## Ixodes ricinus V5ID45, Putative conserved secreted protein

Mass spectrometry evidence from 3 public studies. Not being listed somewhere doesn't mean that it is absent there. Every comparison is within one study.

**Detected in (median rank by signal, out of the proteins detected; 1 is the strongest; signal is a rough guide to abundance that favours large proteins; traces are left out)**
- midgut: rank 11 of 430 (3 studies, 3 to 110)

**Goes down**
- 1 day of feeding vs unfed, in midgut of adult female Ixodes ricinus ticks: 3.1x (n=3)
- 3 days of feeding vs unfed, in midgut of adult female Ixodes ricinus ticks: 46x (n=3)
- 5 days of feeding vs unfed, in midgut of adult female Ixodes ricinus ticks: 64x (n=3)
- 4 days after detachment vs unfed, in midgut of adult female Ixodes ricinus ticks: 25x (n=3); this study has 2 more such comparisons